# Arabidopsis thaliana FKBP65 Peptidyl-prolyl cis-trans isomerase FKBP65

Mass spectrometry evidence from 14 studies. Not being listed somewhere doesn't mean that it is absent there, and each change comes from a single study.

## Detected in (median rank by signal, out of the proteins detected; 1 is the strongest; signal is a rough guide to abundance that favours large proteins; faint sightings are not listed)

  mature pollen  #1100 of 3700 (1 study)
  cell suspension culture  #1500 of 4800 (1 study)
  cultured cells  #1200 of 3100 (2 studies, 1100 to 1300)
  seedling  #2000 of 4300 (5 studies, 1000 to 2700)
  seed  #5100 of 7800 (1 study)
  whole plant  #6600 of 10000 (1 study)

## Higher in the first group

  ciaf1-1 mutant vs wild type Col-0, in leaves of mature rosette of Arabidopsis thaliana: 1.5-fold (n=2)
  heat acclimation (37 °C, 4.5 h) vs control 22 °C, wild type, in wild-type Arabidopsis thaliana seedlings: 130-fold (n=3)

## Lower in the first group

  rof2 mutant vs wild type, both after heat acclimation at 37 °C, in rof2 mutant Arabidopsis thaliana seedlings vs wild-type Arabidopsis thaliana seedlings: 48-fold (n=3)
  rof1 rof2 double mutant vs wild type, both after heat acclimation at 37 °C, in rof1 rof2 double mutant Arabidopsis thaliana seedlings vs wild-type Arabidopsis thaliana seedlings: 44-fold (n=3)
  var1-1 mutant vs wild type, under cold stress at 12 °C, in whole Arabidopsis thaliana plants: quantified only in WT cold (n=3)
  nitrogen starvation vs control with nitrogen, in Arabidopsis thaliana Col-0 plants: 1.7-fold (n=4)